Title: Lipocalin/cytosolic fatty-acid binding domain-containing protein (Mup5) in Rattus norvegicus

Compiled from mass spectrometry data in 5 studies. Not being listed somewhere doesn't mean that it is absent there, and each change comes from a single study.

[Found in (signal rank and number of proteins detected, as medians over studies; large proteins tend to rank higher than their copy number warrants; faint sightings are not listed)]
- urine [no. 20 of 1900 (1 study)]
- saliva [no. 66 of 360 (1 study)]
- cerebrospinal fluid [no. 130 of 480 (1 study)]

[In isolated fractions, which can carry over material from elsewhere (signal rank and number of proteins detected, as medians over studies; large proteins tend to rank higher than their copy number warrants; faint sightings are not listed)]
- liver, microsomes [no. 39 of 5400 (1 study)]

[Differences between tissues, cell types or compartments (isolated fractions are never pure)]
- femoral bone tissue of rats | defect callus with scaffold vs contralateral bone, non-diabetic rats, 21 days | 1.8x lower (n=4)